## Mus musculus Prss16 Thymus-specific serine protease

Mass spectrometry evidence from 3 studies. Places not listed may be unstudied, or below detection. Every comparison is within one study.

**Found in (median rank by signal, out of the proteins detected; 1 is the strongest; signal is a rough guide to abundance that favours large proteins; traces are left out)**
  cortical thymic epithelial cells — rank 310 of 2900 (1 study)
  thymus — rank 1200 of 7900 (2 studies, 830 to 1500)

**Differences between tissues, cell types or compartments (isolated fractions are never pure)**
  cTECs vs mTECs [Mus musculus]: 2.2× higher (n=3)